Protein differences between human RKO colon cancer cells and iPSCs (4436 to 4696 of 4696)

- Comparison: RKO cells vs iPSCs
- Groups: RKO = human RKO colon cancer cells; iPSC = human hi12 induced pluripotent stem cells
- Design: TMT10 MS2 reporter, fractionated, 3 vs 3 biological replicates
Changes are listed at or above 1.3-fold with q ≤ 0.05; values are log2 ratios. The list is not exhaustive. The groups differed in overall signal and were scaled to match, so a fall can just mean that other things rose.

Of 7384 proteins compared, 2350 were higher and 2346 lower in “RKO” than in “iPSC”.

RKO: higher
- BTBD10 – BTB/POZ domain-containing protein 10 — +0.4, q=0.006
- TXNDC17 – Thioredoxin domain-containing protein 17 — +0.4, q=1e-06
- TRRAP – Transformation/transcription domain-associated protein — +0.4, q=2e-06
- ESYT1 – Extended synaptotagmin-1 — +0.4, q=1e-06
- USP24 – Ubiquitin carboxyl-terminal hydrolase 24 — +0.4, q=1e-06
- USP1 – Ubiquitin carboxyl-terminal hydrolase 1 — +0.4, q=1e-06
- TRIM33 – E3 ubiquitin-protein ligase TRIM33 — +0.4, q=2e-06
- MYO1C – Unconventional myosin-Ic — +0.4, q=1e-06
- LMNA – Prelamin-A/C — +0.4, q=2e-06
- AARS2 – Alanine--tRNA ligase, mitochondrial — +0.4, q=3e-06
- ETFA – Electron transfer flavoprotein subunit alpha, mitochondrial — +0.4, q=7e-06
- MED10 – Mediator of RNA polymerase II transcription subunit 10 — +0.4, q=0.01
- GCOM1 – DNA-directed RNA polymerase II subunit GRINL1A — +0.4, q=0.001
- IARS2 – Isoleucine--tRNA ligase, mitochondrial — +0.4, q=2e-06
- CTBS – Di-N-acetylchitobiase — +0.4, q=0.02
- CKAP2 – Cytoskeleton-associated protein 2 — +0.4, q=2e-06
- POLR3E – DNA-directed RNA polymerase III subunit RPC5 — +0.4, q=3e-05
- ZDHHC5 – Palmitoyltransferase ZDHHC5 — +0.4, q=0.0003
- ATP11B – Phospholipid-transporting ATPase IF — +0.4, q=7e-05
- ZNF100 – Zinc finger protein 100 — +0.4, q=5e-05
- OBI1 – ORC ubiquitin ligase 1 — +0.4, q=0.0008
- TGOLN2 – Trans-Golgi network integral membrane protein 2 — +0.4, q=1e-06
- GNA13 – Guanine nucleotide-binding protein subunit alpha-13 — +0.4, q=4e-05
- ATP1B3 – Sodium/potassium-transporting ATPase subunit beta-3 — +0.4, q=3e-05
- PSMB1 – Proteasome subunit beta type-1 — +0.4, q=2e-06
- ATP5MJ – ATP synthase F(0) complex subunit j, mitochondrial — +0.4, q=0.002
- NEURL4 – Neuralized-like protein 4 — +0.4, q=5e-06
- ATG3 – Ubiquitin-like-conjugating enzyme ATG3 — +0.4, q=2e-05
- JAGN1 – Protein jagunal homolog 1 — +0.4, q=0.03
- MOB1A/MOB1B – MOB kinase activator 1A — +0.4, q=3e-06
- UTP4 – U3 small nucleolar RNA-associated protein 4 homolog — +0.4, q=2e-06
- DIABLO – Diablo IAP-binding mitochondrial protein — +0.4, q=6e-05
- FAU – Ubiquitin-like FUBI-ribosomal protein eS30 fusion protein — +0.4, q=0.0002
- UHRF1 – E3 ubiquitin-protein ligase UHRF1 — +0.4, q=2e-06
- SDF4 – 45 kDa calcium-binding protein — +0.4, q=5e-06
- MRPS10 – Small ribosomal subunit protein uS10m — +0.4, q=0.005
- FDX1 – Adrenodoxin, mitochondrial — +0.4, q=2e-06
- API5 – Apoptosis inhibitor 5 — +0.4, q=4e-06
- CISD2 – CDGSH iron-sulfur domain-containing protein 2 — +0.4, q=6e-05
- EXOC8 – Exocyst complex component 8 — +0.4, q=2e-06
- RANBP10 – Ran-binding protein 10 — +0.4, q=0.0002
- VGF – Neurosecretory protein VGF — +0.4, q=0.005
- CEP97 – Centrosomal protein of 97 kDa — +0.4, q=5e-05
- MLF2 – Myeloid leukemia factor 2 — +0.4, q=2e-06
- LDLRAP1 – Low density lipoprotein receptor adapter protein 1 — +0.4, q=0.0001
- AMDHD2 – N-acetylglucosamine-6-phosphate deacetylase — +0.4, q=0.03
- TMX3 – Protein disulfide-isomerase TMX3 — +0.4, q=9e-05
- LATS1 – Serine/threonine-protein kinase LATS1 — +0.4, q=0.002
- KIAA2013 – Uncharacterized protein KIAA2013 — +0.4, q=0.0007
- MKRN1 – E3 ubiquitin-protein ligase makorin-1 — +0.4, q=0.007
- YOD1 – Ubiquitin thioesterase OTU1 — +0.4, q=0.0008
- GSK3A – Glycogen synthase kinase-3 alpha — +0.4, q=0.01
- NAP1L1 – Nucleosome assembly protein 1-like 1 — +0.4, q=2e-05
- TAF6L – TAF6-like RNA polymerase II p300/CBP-associated factor-associated factor 65 kDa subunit 6L — +0.4, q=1e-05
- LARP1B – La-related protein 1B — +0.4, q=0.0003
- TRAF3IP1 – TRAF3-interacting protein 1 — +0.4, q=7e-05
- LGALSL – Galectin-related protein — +0.4, q=0.005
- LRRCC1 – Leucine-rich repeat and coiled-coil domain-containing protein 1 — +0.4, q=0.003
- FDXR – NADPH:adrenodoxin oxidoreductase, mitochondrial — +0.4, q=2e-05
- NCAPD3 – Condensin-2 complex subunit D3 — +0.4, q=2e-06
- FMR1 – Fragile X messenger ribonucleoprotein 1 — +0.4, q=2e-06
- SNX2 – Sorting nexin-2 — +0.4, q=2e-06
- VMA12 – Vacuolar ATPase assembly protein VMA12 — +0.4, q=4e-05
- WDR82 – WD repeat-containing protein 82 — +0.4, q=7e-06
- DDX19A – ATP-dependent RNA helicase DDX19A — +0.4, q=6e-05
- TSR1 – Pre-rRNA-processing protein TSR1 homolog — +0.4, q=2e-06
- GABARAPL2 – Gamma-aminobutyric acid receptor-associated protein-like 2 — +0.4, q=7e-05
- RANBP1 – Ran-specific GTPase-activating protein — +0.4, q=3e-06
- YIPF4 – Protein YIPF4 — +0.4, q=0.0002
- SULT2B1 – Sulfotransferase 2B1 — +0.4, q=0.006
- ACTR3 – Actin-related protein 3 — +0.4, q=2e-06
- COL1A2 – Collagen alpha-2(I) chain — +0.4, q=0.0001
- SPIRE1 – Protein spire homolog 1 — +0.4, q=0.008
- LAP3 – Cytosol aminopeptidase — +0.4, q=2e-06
- EMC1 – ER membrane protein complex subunit 1 — +0.4, q=3e-06
- TFIP11 – Tuftelin-interacting protein 11 — +0.4, q=2e-06
- BDP1 – Transcription factor TFIIIB component B'' homolog — +0.4, q=0.007
- COPB2 – Coatomer subunit beta' — +0.4, q=2e-06
- ALDH9A1 – 4-trimethylaminobutyraldehyde dehydrogenase — +0.4, q=2e-06
- HECTD1 – E3 ubiquitin-protein ligase HECTD1 — +0.4, q=2e-06
- MRPS16 – Small ribosomal subunit protein bS16m — +0.4, q=0.0001
- NCOA2 – Nuclear receptor coactivator 2 — +0.4, q=4e-05
- SERBP1 – SERPINE1 mRNA-binding protein 1 — +0.4, q=2e-06
- EIF5A/EIF5AL1 – Eukaryotic translation initiation factor 5A-1 — +0.4, q=2e-06
- CAMSAP2 – Calmodulin-regulated spectrin-associated protein 2 — +0.4, q=2e-06
- TRIP6 – Thyroid receptor-interacting protein 6 — +0.4, q=4e-06
- PUS7L – Pseudouridylate synthase PUS7L — +0.4, q=1e-05
- TADA1 – Transcriptional adapter 1 — +0.4, q=0.0004
- SHOC2 – Leucine-rich repeat protein SHOC-2 — +0.4, q=0.0001
- GNAI2 – Guanine nucleotide-binding protein G(i) subunit alpha-2 — +0.4, q=2e-06
- RAD23A – UV excision repair protein RAD23 homolog A — +0.4, q=4e-05
- DDB1 – DNA damage-binding protein 1 — +0.4, q=1e-06
- PXN – Paxillin — +0.4, q=3e-06
- FEM1A – Protein fem-1 homolog A — +0.4, q=0.004
- THAP12 – 52 kDa repressor of the inhibitor of the protein kinase — +0.4, q=7e-05
- UXT – Protein UXT — +0.4, q=7e-05
- HK2 – Hexokinase-2 — +0.4, q=3e-06
- CCDC22 – Coiled-coil domain-containing protein 22 — +0.4, q=6e-06
- TRIP4 – Activating signal cointegrator 1 — +0.4, q=2e-05
- HDDC3 – Guanosine-3',5'-bis(diphosphate) 3'-pyrophosphohydrolase MESH1 — +0.4, q=0.02
- TMX1 – Thioredoxin-related transmembrane protein 1 — +0.4, q=3e-05
- TDP1 – Tyrosyl-DNA phosphodiesterase 1 — +0.4, q=8e-05
- ABCF3 – ATP-binding cassette sub-family F member 3 — +0.4, q=1e-05
- AUP1 – Lipid droplet-regulating VLDL assembly factor AUP1 — +0.4, q=3e-05
- DDX51 – ATP-dependent RNA helicase DDX51 — +0.4, q=8e-06
- PSMB5 – Proteasome subunit beta type-5 — +0.4, q=2e-05
- GSK3B – Glycogen synthase kinase-3 beta — +0.4, q=5e-06
- NDUFA10 – NADH dehydrogenase [ubiquinone] 1 alpha subcomplex subunit 10, mitochondrial — +0.4, q=2e-05
- ALKBH5 – RNA demethylase ALKBH5 — +0.4, q=3e-05
- BAZ2A – Bromodomain adjacent to zinc finger domain protein 2A — +0.4, q=3e-06
- ENGASE – Cytosolic endo-beta-N-acetylglucosaminidase — +0.4, q=0.002
- PDCD4 – Programmed cell death protein 4 — +0.4, q=4e-06
- FBXO45 – F-box/SPRY domain-containing protein 1 — +0.4, q=0.009
- GLRX3 – Glutaredoxin-3 — +0.4, q=3e-06
- SNAP23 – Synaptosomal-associated protein 23 — +0.4, q=3e-06
- FAM83G – Protein FAM83G — +0.4, q=0.0003
- NANS – N-acetylneuraminate-9-phosphate synthase — +0.4, q=2e-06
- OVCA2 – Esterase OVCA2 — +0.4, q=0.006
- TCOF1 – Treacle protein — +0.4, q=3e-06
- DTX3L – E3 ubiquitin-protein ligase DTX3L — +0.4, q=0.0001
- UBLCP1 – Ubiquitin-like domain-containing CTD phosphatase 1 — +0.4, q=0.0001
- MLYCD – Malonyl-CoA decarboxylase, mitochondrial — +0.4, q=0.002
- UTP6 – U3 small nucleolar RNA-associated protein 6 homolog — +0.4, q=3e-06
- PSMA4 – Proteasome subunit alpha type-4 — +0.4, q=3e-05
- CPPED1 – Serine/threonine-protein phosphatase CPPED1 — +0.4, q=3e-06
- WASHC4 – WASH complex subunit 4 — +0.4, q=1e-05
- MYO5B – Unconventional myosin-Vb — +0.4, q=2e-05
- EPN1 – Epsin-1 — +0.4, q=0.0002
- RSBN1L – Lysine-specific demethylase RSBN1L — +0.4, q=3e-05
- HBS1L – HBS1-like protein — +0.4, q=2e-06
- EZH2 – Histone-lysine N-methyltransferase EZH2 — +0.4, q=6e-06
- SS18 – Protein SSXT — +0.4, q=0.0003
- HNRNPUL2 – Heterogeneous nuclear ribonucleoprotein U-like protein 2 — +0.4, q=5e-06

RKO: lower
- PLS3 – Plastin-3 — -0.4, q=1e-06
- USP32 – Ubiquitin carboxyl-terminal hydrolase 32 — -0.4, q=0.0002
- SSB – Lupus La protein — -0.4, q=1e-06
- ADH5 – Alcohol dehydrogenase class-3 — -0.4, q=1e-05
- TBC1D31 – TBC1 domain family member 31 — -0.4, q=0.03
- SRP14 – Signal recognition particle 14 kDa protein — -0.4, q=2e-05
- CABIN1 – Calcineurin-binding protein cabin-1 — -0.4, q=6e-06
- AARS1 – Alanine--tRNA ligase, cytoplasmic — -0.4, q=1e-06
- CNPY3 – Protein canopy homolog 3 — -0.4, q=8e-06
- CDC42BPB – Serine/threonine-protein kinase MRCK beta — -0.4, q=1e-06
- ITPR2 – Inositol 1,4,5-trisphosphate-gated calcium channel ITPR2 — -0.4, q=4e-06
- CLSPN – Claspin — -0.4, q=6e-06
- TMEM201 – Transmembrane protein 201 — -0.4, q=0.003
- SNRPD3 – Small nuclear ribonucleoprotein Sm D3 — -0.4, q=4e-05
- FKBPL – FK506-binding protein-like — -0.4, q=0.0001
- RPL5 – Large ribosomal subunit protein uL18 — -0.4, q=2e-06
- ACSL3 – Fatty acid CoA ligase Acsl3 — -0.4, q=2e-06
- SARAF – Store-operated calcium entry-associated regulatory factor — -0.4, q=0.002
- CDCA8 – Borealin — -0.4, q=8e-06
- GOLGA5 – Golgin subfamily A member 5 — -0.4, q=2e-06
- MASTL – Serine/threonine-protein kinase greatwall — -0.4, q=2e-06
- WDHD1 – WD repeat and HMG-box DNA-binding protein 1 — -0.4, q=2e-06
- SLC19A1 – Reduced folate transporter — -0.4, q=3e-05
- BOLA2 – BolA-like protein 2 — -0.4, q=0.0004
- ISG20L2 – Interferon-stimulated 20 kDa exonuclease-like 2 — -0.4, q=4e-05
- CCNB2 – G2/mitotic-specific cyclin-B2 — -0.4, q=7e-05
- DMAP1 – DNA methyltransferase 1-associated protein 1 — -0.4, q=0.0001
- IRS2 – Insulin receptor substrate 2 — -0.4, q=0.01
- H3C1/H3-4 – Histone H3.1 — -0.4, q=0.001
- HNRNPDL – Heterogeneous nuclear ribonucleoprotein D-like — -0.4, q=1e-06
- DCXR – L-xylulose reductase — -0.4, q=0.001
- TRAPPC11 – Trafficking protein particle complex subunit 11 — -0.4, q=0.0002
- EARS2 – Nondiscriminating glutamyl-tRNA synthetase EARS2, mitochondrial — -0.4, q=0.006
- USP33 – Ubiquitin carboxyl-terminal hydrolase 33 — -0.4, q=2e-05
- MAN1A2 – Mannosyl-oligosaccharide 1,2-alpha-mannosidase IB — -0.4, q=0.002
- METTL13 – eEF1A lysine and N-terminal methyltransferase — -0.4, q=3e-06
- GDI2 – Rab GDP dissociation inhibitor beta — -0.4, q=2e-06
- SUGT1 – Protein SGT1 homolog — -0.4, q=2e-06
- HRAS – GTPase HRas — -0.4, q=4e-05
- WRN – Bifunctional 3'-5' exonuclease/ATP-dependent helicase WRN — -0.4, q=2e-06
- ABI2 – Abl interactor 2 — -0.4, q=0.0003
- CSE1L – Exportin-2 — -0.4, q=3e-06
- SNAPC2 – snRNA-activating protein complex subunit 2 — -0.4, q=0.02
- EVPL – Envoplakin — -0.4, q=7e-05
- LGALS4 – Galectin-4 — -0.4, q=7e-05
- SPPL2A – Signal peptide peptidase-like 2A — -0.4, q=0.0004
- SHFL – Shiftless antiviral inhibitor of ribosomal frameshifting protein — -0.4, q=0.02
- VPS45 – Vacuolar protein sorting-associated protein 45 — -0.4, q=5e-06
- NCL – Nucleolin — -0.4, q=2e-06
- RPS24 – Small ribosomal subunit protein eS24 — -0.4, q=2e-06
- RHOB – Rho-related GTP-binding protein RhoB — -0.4, q=0.004
- PPP1R35 – Protein phosphatase 1 regulatory subunit 35 — -0.4, q=0.005
- PLEKHO2 – Pleckstrin homology domain-containing family O member 2 — -0.4, q=2e-06
- SUV39H2 – Histone-lysine N-methyltransferase SUV39H2 — -0.4, q=0.002
- ACBD7 – Acyl-CoA-binding domain-containing protein 7 — -0.4, q=0.002
- ARAF – Serine/threonine-protein kinase A-Raf — -0.4, q=1e-05
- XRCC6 – X-ray repair cross-complementing protein 6 — -0.4, q=1e-06
- CHMP2A – Charged multivesicular body protein 2a — -0.4, q=4e-06
- GATAD2A – Transcriptional repressor p66-alpha — -0.4, q=2e-06
- PRKACB – cAMP-dependent protein kinase catalytic subunit beta — -0.4, q=0.0002
- PRPF38B – Pre-mRNA-splicing factor 38B — -0.4, q=6e-06
- RPL34 – Large ribosomal subunit protein eL34 — -0.4, q=0.002
- ELOF1 – Transcription elongation factor 1 homolog — -0.4, q=0.006
- UBAP2L – Ubiquitin-associated protein 2-like — -0.4, q=2e-06
- TUBA1B – Tubulin alpha-1B chain — -0.4, q=0.0005
- INTS12 – Integrator complex subunit 12 — -0.4, q=0.0002
- MYO6 – Unconventional myosin-VI — -0.4, q=2e-06
- PCNT – Pericentrin — -0.4, q=4e-05
- RPL10 – Large ribosomal subunit protein uL16 — -0.4, q=1e-06
- RAB10 – Ras-related protein Rab-10 — -0.4, q=2e-05
- COP1 – E3 ubiquitin-protein ligase COP1 — -0.4, q=0.002
- CELF1 – CUGBP Elav-like family member 1 — -0.4, q=0.0003
- HMGN3 – High mobility group nucleosome-binding domain-containing protein 3 — -0.4, q=0.004
- MIER1 – Mesoderm induction early response protein 1 — -0.4, q=0.0009
- SLC5A6 – Sodium-dependent multivitamin transporter — -0.4, q=0.0003
- MRPL35 – Large ribosomal subunit protein bL35m — -0.4, q=0.005
- PLIN4 – Perilipin-4 — -0.4, q=0.002
- RPL13 – Large ribosomal subunit protein eL13 — -0.4, q=0.0008
- TSN – Translin — -0.4, q=1e-05
- ZC3H4 – Zinc finger CCCH domain-containing protein 4 — -0.4, q=2e-06
- METTL2A – tRNA N(3)-cytidine methyltransferase METTL2A — -0.4, q=1e-05
- TATDN3 – Deoxyribonuclease TATDN3 — -0.4, q=0.02
- MRPL30 – Large ribosomal subunit protein uL30m — -0.4, q=0.003
- PAFAH1B3 – Platelet-activating factor acetylhydrolase IB subunit alpha1 — -0.4, q=6e-05
- GMPPA – Mannose-1-phosphate guanylyltransferase regulatory subunit alpha — -0.4, q=9e-05
- IK – Protein Red — -0.4, q=3e-06
- OSBPL1A – Oxysterol-binding protein-related protein 1 — -0.4, q=5e-06
- BIN1 – Myc box-dependent-interacting protein 1 — -0.4, q=3e-05
- SUMF1 – Formylglycine-generating enzyme — -0.4, q=0.0008
- SIRT3 – NAD-dependent protein deacetylase sirtuin-3, mitochondrial — -0.4, q=0.009
- EPS8L3 – Epidermal growth factor receptor kinase substrate 8-like protein 3 — -0.4, q=0.02
- CMIP – C-Maf-inducing protein — -0.4, q=6e-05
- DCAF16 – DDB1- and CUL4-associated factor 16 — -0.4, q=8e-05
- KMT2B – Histone-lysine N-methyltransferase 2B — -0.4, q=0.0001
- TAX1BP3 – Tax1-binding protein 3 — -0.4, q=0.0005
- JMJD1C – Probable JmjC domain-containing histone demethylation protein 2C — -0.4, q=2e-06
- TOP3B – DNA topoisomerase 3-beta-1 — -0.4, q=0.0006
- PROSER2 – Proline and serine-rich protein 2 — -0.4, q=0.0004
- TSNAX – Translin-associated protein X — -0.4, q=3e-06
- TAGLN2 – Transgelin-2 — -0.4, q=0.0003
- NDC80 – Kinetochore protein NDC80 homolog — -0.4, q=2e-06
- MORF4L2 – Mortality factor 4-like protein 2 — -0.4, q=3e-06
- RC3H1 – Roquin-1 — -0.4, q=0.001
- PEPD – Xaa-Pro dipeptidase — -0.4, q=3e-06
- CDC5L – Cell division cycle 5-like protein — -0.4, q=4e-06
- SCYL1 – N-terminal kinase-like protein — -0.4, q=0.0001
- PPP4R2 – Serine/threonine-protein phosphatase 4 regulatory subunit 2 — -0.4, q=2e-06
- PUS3 – tRNA pseudouridine(38/39) synthase — -0.4, q=0.0006
- TRIM21 – E3 ubiquitin-protein ligase TRIM21 — -0.4, q=7e-06
- DROSHA – Ribonuclease 3 — -0.4, q=0.0009
- SLC11A2 – Natural resistance-associated macrophage protein 2 — -0.4, q=0.002
- CPSF2 – Cleavage and polyadenylation specificity factor subunit 2 — -0.4, q=3e-06
- GANAB – Neutral alpha-glucosidase AB — -0.4, q=2e-06
- HIKESHI – Protein Hikeshi — -0.4, q=0.006
- TBCC – Tubulin-specific chaperone C — -0.4, q=3e-06
- NUMBL – Numb-like protein — -0.4, q=0.02
- TFCP2 – Alpha-globin transcription factor CP2 — -0.4, q=0.0008
- MYO9B – Unconventional myosin-IXb — -0.4, q=3e-06
- SLC4A1AP – Kanadaptin — -0.4, q=2e-06
- APRT – Adenine phosphoribosyltransferase — -0.4, q=0.0001
- MAP7D3 – MAP7 domain-containing protein 3 — -0.4, q=3e-06
- IRF2BPL – Probable E3 ubiquitin-protein ligase IRF2BPL — -0.4, q=2e-05
- KDM3B – Lysine-specific demethylase 3B — -0.4, q=3e-06
- GLO1 – Lactoylglutathione lyase — -0.4, q=0.0003
- CUEDC2 – CUE domain-containing protein 2 — -0.4, q=0.01
- NOL7 – U3 small nucleolar RNA-associated protein NOL7 — -0.4, q=0.0002
- OSTF1 – Osteoclast-stimulating factor 1 — -0.4, q=0.002
- EIF1AD – Probable RNA-binding protein EIF1AD — -0.4, q=5e-05